Title: At1g33600 Leucine-rich repeat (LRR) family protein, Arabidopsis thaliana

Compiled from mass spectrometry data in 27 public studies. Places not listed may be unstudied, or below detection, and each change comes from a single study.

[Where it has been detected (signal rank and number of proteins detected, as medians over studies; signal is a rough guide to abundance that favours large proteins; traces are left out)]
leaf epidermis: rank 420 of 3700 (1 study)
leaf trichomes: rank 210 of 940 (1 study)
leaf epidermis (Arabidopsis thaliana with Fusarium graminearum): rank 540 of 3600 (1 study)
whole plant: rank 1100 of 4500 (4 studies, 750 to 1700)
shoot: rank 1200 of 5000 (2 studies, 530 to 1900)
leaf: rank 1200 of 3100 (5 studies, 140 to 1500)
seedling (Arabidopsis thaliana with Actinacidiphila cocklensis): rank 1200 of 2400 (1 study)
seedling (Arabidopsis thaliana with Actinacidiphila bryophytorum): rank 1200 of 2400 (1 study)
seedling: rank 1800 of 4300 (9 studies, middle half 1400 to 2400)
rosette: rank 1400 of 2500 (1 study)

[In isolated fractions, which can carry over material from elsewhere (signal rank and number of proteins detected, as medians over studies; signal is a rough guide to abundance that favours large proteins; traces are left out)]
rosette, apoplast: rank 43 of 820 (1 study)
leaf, cell wall: rank 390 of 2300 (1 study)

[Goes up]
leaves of 28-day-old Arabidopsis thaliana plants; pNHP2 line vs wild type: 1.5x (n=3)
whole seedlings of Arabidopsis thaliana Col-0 grown 3 days in the dark; 48 h white light vs 0 h (etiolated): 2.7x (n=3)
whole seedlings of Arabidopsis thaliana Col-0 grown 3 days in the dark; 72 h white light vs 0 h (etiolated): 2.7x (n=3)
whole seedlings of Arabidopsis thaliana Col-0 grown 3 days in the dark; 96 h white light vs 0 h (etiolated): 3.1x (n=3)
shoots of 14-day-old Arabidopsis thaliana seedlings grown on MS Gelzan plates; proUBQ10::sfGFP-MfnG (OMY-producing) vs wild type: 1.5x (n=3)

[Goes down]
seedlings of Arabidopsis thaliana Col-0; 150 mM NaCl for 2 days vs untreated, in Col-0: 2.5x (n=3)
Arabidopsis thaliana Col-0 plants; nitrogen starvation vs control with nitrogen: 8.2x (n=4)
Arabidopsis thaliana plants; nitrogen starvation vs control with nitrogen, in atg5 knockout: 27x (n=4)
Arabidopsis thaliana plants; nitrogen starvation vs control with nitrogen, in atg7 knockout: 13x (n=4)
Arabidopsis thaliana plants; nitrogen starvation vs control with nitrogen, in atg8 nine-gene mutant: 11x (n=4)

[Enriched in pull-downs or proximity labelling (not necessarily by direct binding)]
AtGRP7 RNA-bait pull-downs from nuclear protein extract of Arabidopsis thaliana seedlings vs empty-bead pull-downs from nuclear protein extract of Arabidopsis thaliana seedlings; AtGRP7 RNA bait pull-down vs empty beads: 5.7x (n=4)

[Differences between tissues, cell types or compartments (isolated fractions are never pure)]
Arabidopsis thaliana; purified trichomes vs trichome-depleted leaf: 16x higher (n=4)